**Cilia- and flagella-associated protein 157 (Cfap157) in Mus musculus**

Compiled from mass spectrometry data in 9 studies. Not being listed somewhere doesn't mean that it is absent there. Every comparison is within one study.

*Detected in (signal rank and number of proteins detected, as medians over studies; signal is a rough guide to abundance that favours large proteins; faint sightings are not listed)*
  MPC3 cells; no. 980 of 2500 (1 study)
  sperm; no. 2300 of 4600 (2 studies, 2200 to 2400)
  cortical neurons; no. 2500 of 5100 (2 studies, 2000 to 3100)
  spinal cord; no. 3500 of 6900 (1 study)
  testis; no. 4000 of 6800 (2 studies, 2600 to 5400)

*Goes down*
  mouse prostate cancer MPC3 cells | RNF185 shRNA knockdown vs empty pLKO vector control | quantified only in pLKO control (n=3)

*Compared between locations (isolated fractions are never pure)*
  Mus musculus | Lgr5-high cells vs Lgr5-low cells | 1.6x higher (n=12)